Taurolithocholic acid 3-sulfate

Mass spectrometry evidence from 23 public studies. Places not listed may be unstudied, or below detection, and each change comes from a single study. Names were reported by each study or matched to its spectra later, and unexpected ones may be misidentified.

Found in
- blood plasma (Homo sapiens) | 11 studies
- blood serum (Homo sapiens) | 7 studies
- urine (Homo sapiens) | 3 studies
- feces (Homo sapiens) | 2 studies
- blood serum (Homo sapiens with Plasmodium falciparum) | 1 study
- liver (Homo sapiens) | 1 study
- stomach contents (Mus musculus) | 1 study
- proximal small intestine contents (Mus musculus) | 1 study
- mid small intestine contents (Mus musculus) | 1 study
- distal small intestine contents (Mus musculus) | 1 study
- cecal contents (Mus musculus) | 1 study
- colon contents (Mus musculus) | 1 study
- blood plasma (Rattus norvegicus) | 1 study
- feces (microbial community with Homo sapiens) | 1 study

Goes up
- serum of children; Plasmodium falciparum malaria vs before infection: 2.1× (n=99)

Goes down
- feces of healthy adult humans; centenarians vs elderly (85-89 years): 1.7× (n=108)